**Ephrin type-B receptor 2 (EPHB2) in Homo sapiens (entries 1 to 232 of 465)**

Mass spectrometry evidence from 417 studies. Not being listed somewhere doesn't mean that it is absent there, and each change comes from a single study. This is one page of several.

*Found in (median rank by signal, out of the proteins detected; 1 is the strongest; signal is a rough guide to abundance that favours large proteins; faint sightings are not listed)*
- renal proximal tubular epithelial cells	rank 480 of 7500 (1 study)
- renal proximal tubular epithelial cells (Homo sapiens with BK polyomavirus)	rank 480 of 7500 (1 study)
- cholangiocytes	rank 830 of 7500 (1 study)
- LS180 cells	rank 1100 of 11000 (1 study)
- SW1463 cells	rank 980 of 8600 (1 study)
- iPSC-derived neural cells	rank 1000 of 8300 (1 study)
- proximal tubular epithelial cells	rank 910 of 6400 (1 study)
- differentiated neural progenitor cells	rank 1000 of 5900 (1 study)
- SU.86.86 cells	rank 1200 of 7900 (1 study)
- MRC-5 cells (Homo sapiens with Simian adenovirus Y25 with Severe acute respiratory syndrome coronavirus 2)	rank 1100 of 5900 (1 study)
- astrocytes	rank 990 of 4800 (2 studies, 860 to 1100)
- urine	rank 540 of 1300 (8 studies, middle half 490 to 610)
- hESC-derived organoids	rank 1300 of 7200 (1 study)
- MRC-5 cells	rank 1200 of 5900 (1 study)
- GP2d cells	rank 1300 of 6200 (1 study)
- iPSC-derived midbrain progenitor cells	rank 1300 of 6700 (1 study)
- EA.hy926 cells	rank 1500 of 7900 (2 studies, 1200 to 1800)
- brainstem	rank 1100 of 4000 (1 study)
- induced neurons	rank 1400 of 6700 (4 studies, 830 to 2400)
- stem cell-derived cardiomyocyte aggregates	rank 1200 of 4000 (1 study)
- iPSC-derived neurons	rank 1500 of 6900 (5 studies, 1200 to 2300)
- iPSC-derived neuronal cells	rank 1600 of 7600 (1 study)
- SaOS-2 cells	rank 1600 of 7000 (1 study)
- DAOY cells	rank 1500 of 5900 (2 studies, 920 to 2100)
- midbrain organoids	rank 1300 of 4400 (2 studies, 520 to 2000)
- iPSC-derived dopaminergic neurons	rank 1800 of 8800 (1 study)
- LS1034 cells	rank 1700 of 7900 (1 study)
- giant cell tumor of bone cells	rank 1700 of 7000 (1 study)
- HFE145 cells	rank 970 of 2400 (1 study)
- prefrontal cortex	rank 1900 of 8500 (1 study)
- kidney tubular epithelial cells	rank 2000 of 9200 (1 study)
- C-28/I2 cells	rank 1300 of 3800 (1 study)
- occipital cortex	rank 1300 of 3800 (1 study)
- amniotic fluid	rank 880 of 1800 (1 study)
- LM2 cells	rank 1800 of 7400 (1 study)
- temporal cortex	rank 1500 of 4800 (2 studies, 1100 to 1900)
- iPSC-derived cortical neurons	rank 1600 of 5500 (2 studies, 370 to 2800)
- HT-1080 cells	rank 2000 of 8200 (3 studies, 1900 to 2800)
- iPSC-derived skeletal muscle cells	rank 740 of 1200 (1 study)
- astrocytes (Homo sapiens with Severe acute respiratory syndrome coronavirus 2)	rank 1700 of 5600 (1 study)
- brain organoids (Homo sapiens with Oropouche virus)	rank 1600 of 5200 (1 study)
- cerebrospinal fluid	rank 870 of 1400 (2 studies, 810 to 930)
- astrocytes (Homo sapiens with Human immunodeficiency virus 1 with Severe acute respiratory syndrome coronavirus 2)	rank 1700 of 5600 (1 study)
- LS174T cells	rank 1600 of 4700 (2 studies)
- pancreatic cancer cell lines	rank 1400 of 3500 (1 study)
- A549 cells (Homo sapiens with Human adenovirus C serotype 5)	rank 1800 of 5600 (1 study)
- IMR-90 cells	rank 2000 of 7500 (1 study)
- ARPE-19 cells	rank 1900 of 6600 (2 studies, 980 to 2900)
- H4 cells	rank 1700 of 5100 (1 study)
- HMC3 cells	rank 2200 of 8100 (2 studies, 1800 to 2500)
- colon goblet cells	rank 2000 of 6800 (1 study)
- parietal cortex	rank 1500 of 3700 (1 study)
- olfactory bulb	rank 1400 of 3300 (1 study)
- colon organoids	rank 1800 of 5400 (2 studies, 1400 to 2200)
- cortical organoids	rank 1800 of 4900 (3 studies, 1200 to 1800)
- medulloblastoma tumor	rank 2400 of 8300 (1 study)
- GAMG cells	rank 2200 of 7000 (2 studies, 2100 to 2300)
- white matter	rank 2300 of 6900 (1 study)
- iPSC-derived macrophages	rank 2200 of 6400 (2 studies, 1400 to 3000)
- U251 cells	rank 2000 of 5400 (1 study)
- iPSC-derived astrocytes	rank 2300 of 6800 (4 studies, 1700 to 3000)
- Flp-In T-REx 293 cells	rank 2600 of 8300 (1 study)
- iPSC-derived midbrain dopaminergic neurons	rank 2300 of 6800 (2 studies, 1900 to 2700)
- dermal microvascular endothelial cells	rank 2300 of 6500 (1 study)
- iPSC-derived podocytes	rank 1700 of 3400 (1 study)
- A549 cells (Homo sapiens with Influenza B virus)	rank 2100 of 5300 (1 study)
- KGN cells	rank 1800 of 3800 (2 studies, 1500 to 2100)
- transplanted colon organoids	rank 2000 of 4700 (1 study)
- retinal pigment epithelium	rank 2500 of 7100 (1 study)
- mesangial cells	rank 2500 of 6800 (1 study)
- medulloblastoma	rank 2600 of 7700 (2 studies, 2300 to 2900)
- cerebral organoids	rank 2400 of 6500 (6 studies, 1900 to 3900)
- colon mucosa	rank 2100 of 4600 (2 studies, 2000 to 2100)
- lung microvascular endothelial cells	rank 2100 of 4600 (1 study)
- SNU-387 cells	rank 2400 of 6300 (2 studies, 600 to 4300)
- neural stem cells	rank 2800 of 8400 (2 studies, 2000 to 3600)
- MCF10A cells	rank 2700 of 7400 (3 studies, 2100 to 6100)
- WI-38 cells	rank 1600 of 2500 (1 study)
- A549-hACE2 cells (Homo sapiens with Severe acute respiratory syndrome coronavirus 2)	rank 2600 of 6700 (1 study)
- cerebral cortex	rank 2300 of 5600 (3 studies, 2100 to 2800)
- SW620 cells	rank 2600 of 6800 (3 studies, 1400 to 4400)
- MDA-MB-468 cells	rank 3300 of 11000 (1 study)
- HFFF2 cells	rank 2600 of 6700 (1 study)
- high-grade glioma	rank 2100 of 4600 (1 study)
- umbilical vein endothelial cells	rank 2400 of 5900 (3 studies, 1900 to 3500)
- urothelial cells	rank 2800 of 7500 (1 study)
- A549-hACE2 cells	rank 2600 of 6700 (1 study)
- urothelial cells (Homo sapiens with BK polyomavirus)	rank 2800 of 7500 (1 study)
- aortic smooth muscle cells	rank 2300 of 5300 (1 study)
- HFFF-TERT fibroblasts (Homo sapiens with Human betaherpesvirus 5)	rank 2500 of 6200 (1 study)
- brain microvascular endothelial cells	rank 2300 of 5100 (4 studies, 1800 to 3200)
- A-498 cells	rank 2800 of 7400 (1 study)
- hTERT RPE-1 cells	rank 2900 of 7800 (2 studies, 1600 to 4200)
- HaCaT cells (Homo sapiens with Human alphaherpesvirus 1)	rank 2700 of 6600 (1 study)
- pluripotent stem cell-derived neurons	rank 2100 of 4100 (1 study)
- JHOC-5 cells	rank 2800 of 6900 (2 studies, 2000 to 3500)
- MDA-MB-231 cells	rank 2700 of 6400 (12 studies, middle half 2300 to 3300)
- DKFZ-BT40 cells	rank 2500 of 5600 (1 study)
- U2OS cells	rank 2700 of 6400 (13 studies, middle half 1900 to 3100)
- thoracic aorta	rank 2800 of 6800 (1 study)
- SNU-423 cells	rank 2800 of 6600 (1 study)
- 1321N1 cells	rank 3600 of 11000 (1 study)
- endothelial cells	rank 2300 of 4300 (1 study)
- anterior lens capsule	rank 2600 of 5500 (1 study)
- SNU-C5 cells (Homo sapiens with Escherichia coli)	rank 3300 of 9100 (1 study)
- SW1710 cells	rank 1800 of 2500 (1 study)
- RCC4 cells	rank 2800 of 6300 (1 study)
- colorectal tumor	rank 2800 of 6100 (3 studies, 2100 to 3300)
- 1BR3-hTERT cells	rank 3000 of 7400 (1 study)
- HK-2 cells (Homo sapiens with Severe acute respiratory syndrome coronavirus 2)	rank 2300 of 4300 (1 study)
- Hs 578T cells	rank 2700 of 5800 (1 study)
- iPSC-derived astrocytes (Homo sapiens with JC polyomavirus)	rank 3100 of 7600 (1 study)
- trophectoderm stem cells	rank 2000 of 3000 (1 study)
- colorectal adenoma	rank 2600 of 5200 (2 studies, 2300 to 2900)
- SK-OV-3 cells	rank 2500 of 4800 (1 study)
- SNU-C5 cells	rank 3200 of 8000 (1 study)
- colorectal cancer organoids	rank 2900 of 6300 (2 studies, 2500 to 3300)
- A549 cells (Homo sapiens with Influenza A virus)	rank 3400 of 8600 (3 studies, 1200 to 4700)
- A549 cells	rank 3100 of 6900 (19 studies, middle half 2300 to 4200)
- OVCAR-8 cells	rank 3000 of 6300 (2 studies, 2100 to 3800)
- A549-ACE2 cells	rank 3000 of 6300 (1 study)
- PEO1 cells	rank 3000 of 6300 (1 study)
- iPSC-derived cardiomyocytes	rank 3100 of 6500 (3 studies, 2300 to 4600)
- LUHMES cells	rank 2600 of 4700 (2 studies, 2200 to 3000)
- DKFZ-BT66 cells	rank 2900 of 5700 (1 study)
- LPS141 cells	rank 3100 of 6600 (1 study)
- Calu-3 cells (Homo sapiens with Severe acute respiratory syndrome coronavirus 2)	rank 3300 of 7400 (1 study)
- gastric cancer cell lines	rank 3300 of 7500 (1 study)
- bone marrow mesenchymal stem cells	rank 3200 of 7100 (1 study)
- TIG-3 cells	rank 3100 of 6700 (1 study)
- CHME3 cells	rank 2400 of 3800 (1 study)
- osteosarcoma cells	rank 3200 of 7100 (1 study)
- patient-derived tumoroids	rank 3200 of 6600 (1 study)
- MIA PaCa-2 cells	rank 3400 of 7800 (2 studies)
- T-REx-293 cells	rank 3700 of 8900 (1 study)
- EGI-1 cells	rank 3000 of 5800 (1 study)
- Panc-1 cells	rank 3200 of 6600 (5 studies, 1100 to 5700)
- BLM cells	rank 3500 of 7700 (1 study)
- SW480 cells	rank 3400 of 7200 (2 studies, 3100 to 3600)
- colon	rank 2600 of 4400 (3 studies, 2000 to 3700)
- low-grade serous ovarian cancer cells	rank 2300 of 3400 (1 study)
- CuFi-5 cells	rank 2500 of 3700 (1 study)
- NCI-H1568 cells	rank 3400 of 7200 (1 study)
- brain endothelial cells	rank 3800 of 8500 (1 study)
- premotor cortex	rank 2500 of 3700 (1 study)
- Ishikawa cells	rank 3400 of 6800 (1 study)
- choroid plexus organoids	rank 3300 of 6300 (1 study)
- subcutaneous adipose tissue	rank 2900 of 4800 (2 studies, 2700 to 3100)
- iPSC-derived retinal pigment epithelium	rank 3700 of 7600 (1 study)
- foreskin fibroblasts	rank 3600 of 7200 (1 study)
- placenta barrier model	rank 3500 of 7000 (1 study)
- perirhinal cortex	rank 3000 of 4900 (1 study)
- aortic endothelial cells	rank 4000 of 8600 (1 study)
- HUVEC	rank 3700 of 7500 (4 studies, 2400 to 4500)
- lung endothelial cells	rank 4000 of 8500 (1 study)
- iPSC-derived cardiac cells	rank 3600 of 6800 (1 study)
- stem cell-derived islets	rank 3000 of 4700 (1 study)
- nasal epithelium ALI culture	rank 2800 of 4300 (1 study)
- nasal epithelium ALI culture (Homo sapiens with Severe acute respiratory syndrome coronavirus 2)	rank 2900 of 4300 (1 study)
- telencephalic organoids	rank 3400 of 5900 (1 study)
- A549-ACE2 cells (Homo sapiens with Severe acute respiratory syndrome coronavirus 2)	rank 3400 of 6000 (2 studies, 3000 to 3800)
- cardiac endothelial cells	rank 4000 of 8400 (1 study)
- enteroids	rank 3500 of 6300 (1 study)
- U-87 MG cells	rank 3900 of 7900 (2 studies, 3600 to 4200)
- Hep3B2.1-7 cells	rank 3600 of 6600 (1 study)
- fibroblasts (Homo sapiens with Murine respirovirus)	rank 3800 of 7300 (1 study)
- blood outgrowth endothelial cells	rank 4000 of 8300 (1 study)
- RC-K8 cells	rank 4000 of 7800 (1 study)
- 143B cells	rank 3000 of 4500 (1 study)
- tumor pericytes	rank 3400 of 5600 (1 study)
- embryonic stem cells	rank 4400 of 9300 (2 studies, 4100 to 4600)
- bladder cancer cell lines	rank 3200 of 4900 (1 study)
- fibroblasts	rank 3900 of 7300 (3 studies, 3000 to 4500)
- hippocampus	rank 3200 of 5000 (2 studies, 2900 to 3600)
- kidney endothelial cells	rank 4200 of 8500 (1 study)
- A431 cells	rank 4100 of 8000 (2 studies, 3300 to 4900)
- brain	rank 3300 of 5100 (2 studies, 2200 to 4400)
- A549 cells (Homo sapiens with Simian adenovirus Y25 with Severe acute respiratory syndrome coronavirus 2)	rank 3700 of 6400 (1 study)
- cancer-associated fibroblasts	rank 3700 of 6400 (1 study)
- HCT116 cells	rank 4000 of 7400 (7 studies, 2100 to 5300)
- liver metastasis	rank 3900 of 7000 (1 study)
- entorhinal cortex	rank 3300 of 4800 (1 study)
- MFM223 and MDA-MB-231 cells	rank 3900 of 6900 (1 study)
- jejunal enteroids	rank 3900 of 6700 (1 study)
- liver endothelial cells	rank 4400 of 8400 (1 study)
- SH-SY5Y cells	rank 4100 of 7500 (11 studies, middle half 3700 to 4800)
- A549-ACE2 cells (Homo sapiens with Severe acute respiratory syndrome-related coronavirus)	rank 3600 of 5700 (1 study)
- PC-3 cells	rank 4400 of 8300 (2 studies, 4300 to 4600)
- monocyte-derived macrophages	rank 3800 of 6300 (2 studies, 3500 to 4200)
- gingival fibroblasts (Homo sapiens with Human alphaherpesvirus 1)	rank 3500 of 5200 (1 study)
- OCI-AML5 cells	rank 3700 of 5900 (1 study)
- NCI-H660 cells	rank 4700 of 9500 (1 study)
- ovarian tumor	rank 4400 of 8100 (2 studies, 3800 to 5000)
- SW1990 cells	rank 4100 of 7000 (1 study)
- CA1 region of hippocampus	rank 3600 of 5300 (1 study)
- endothelial colony forming cells	rank 4500 of 8300 (1 study)
- NCI-H1975 cells	rank 4500 of 7900 (1 study)
- cancer cell lines	rank 4100 of 6600 (1 study)
- HEK293 cells	rank 4800 of 8800 (4 studies, 3500 to 6600)
- cultured cancer cells	rank 4700 of 8300 (1 study)
- HAP1 cells	rank 4700 of 8300 (2 studies, 4200 to 5200)
- RKO cells	rank 4400 of 7300 (1 study)
- jejunal enterocytes	rank 4100 of 6200 (1 study)
- EBC-1 cells	rank 4500 of 7100 (1 study)
- HFFF-TERT fibroblasts (Homo sapiens with human cytomegalovirus)	rank 4500 of 7300 (1 study)
- iPSC-derived endothelial cells	rank 4400 of 6700 (1 study)
- Huh7 cells	rank 5100 of 9000 (2 studies, 4900 to 5300)
- SKOV3-IP1 cells	rank 4300 of 6300 (1 study)
- NCI-H292 cells	rank 4200 of 6000 (1 study)
- tumor	rank 4300 of 6200 (1 study)
- OECM-1 cells	rank 4500 of 6700 (1 study)
- A375 cells	rank 5300 of 9000 (1 study)
- AsPC-1 cells	rank 4600 of 6700 (1 study)
- BT-549 cells	rank 4900 of 7500 (1 study)
- fibroblasts (Homo sapiens with Human betaherpesvirus 5)	rank 4700 of 6900 (1 study)
- MCF7 cells	rank 5200 of 8200 (2 studies, 5100 to 5300)
- mammary xenograft tumor (Homo sapiens with Mus musculus)	rank 5200 of 8100 (1 study)
- mesenchymal stem cells	rank 5000 of 7500 (1 study)
- N/TERT-1 keratinocytes	rank 4800 of 6900 (1 study)
- induced pluripotent stem cells	rank 5300 of 8000 (7 studies, 3600 to 6300)
- HaCaT cells	rank 5500 of 8400 (3 studies, 3000 to 5900)
- KYSE-270 cells	rank 5400 of 8300 (1 study)
- SK-MEL-147 cells	rank 5400 of 8000 (1 study)
- HEK293 Flp-In cells	rank 5600 of 8400 (1 study)
- DLD-1 cells	rank 5800 of 8900 (3 studies, 3900 to 6300)
- TT cells	rank 5600 of 8100 (1 study)
- embryoid bodies	rank 6100 of 9500 (1 study)
- PSN1 cells	rank 5900 of 8900 (1 study)
- lentoid bodies	rank 6000 of 8700 (1 study)
- head and neck squamous cell carcinoma tumor	rank 6400 of 9200 (1 study)

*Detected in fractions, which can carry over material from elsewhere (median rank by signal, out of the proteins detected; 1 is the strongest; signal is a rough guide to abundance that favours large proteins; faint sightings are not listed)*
- HaCaT cells, cell surface	rank 38 of 1100 (1 study)
- T128 cells, cell surface	rank 75 of 2800 (1 study)